== Sus scrofa M6PR Cation-dependent mannose-6-phosphate receptor isoform 1 ==

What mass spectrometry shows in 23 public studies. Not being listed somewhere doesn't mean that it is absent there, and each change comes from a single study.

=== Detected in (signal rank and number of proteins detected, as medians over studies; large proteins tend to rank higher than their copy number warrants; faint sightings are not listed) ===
anterior pituitary cells — rank 930 of 6400 (1 study)
proximal colon — rank 990 of 3500 (1 study)
stomach pylorus — rank 980 of 3000 (1 study)
endometrium — rank 1300 of 5100 (1 study)
glomerulus — rank 690 of 1400 (1 study)
pancreas — rank 1700 of 6500 (2 studies, 1600 to 1900)
distal colon — rank 1400 of 3200 (1 study)
jejunum — rank 1500 of 3500 (1 study)
pancreatic ductal organoids — rank 2300 of 8300 (1 study)
ileum — rank 1500 of 3300 (1 study)
peripheral blood mononuclear cells — rank 1500 of 2800 (1 study)
liver — rank 2100 of 5600 (1 study)
lung upper lobe — rank 1500 of 2900 (1 study)
granulosa cells — rank 1700 of 3700 (2 studies)
lung lower lobe — rank 1600 of 3200 (1 study)
breast — rank 1400 of 2200 (1 study)
airway leukocytes — rank 1600 of 2400 (1 study)
kidney — rank 1900 of 3300 (1 study)
heart left ventricle — rank 2100 of 3500 (1 study)
pituitary gland — rank 2900 of 6400 (1 study)
lung — rank 2600 of 4600 (1 study)
cecum — rank 2300 of 3500 (1 study)
longissimus dorsi muscle — rank 3100 of 5100 (1 study)
right ventricle — rank 3500 of 5000 (1 study)
caudate nucleus — rank 3500 of 5100 (1 study)

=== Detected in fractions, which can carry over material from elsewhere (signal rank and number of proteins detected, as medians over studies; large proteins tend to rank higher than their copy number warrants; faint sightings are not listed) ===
gastric parietal cells, tubulovesicles — rank 370 of 2400 (1 study)
gastric parietal cells, stimulation-associated vesicles — rank 510 of 2400 (1 study)
liver, microsomes — rank 490 of 1800 (1 study)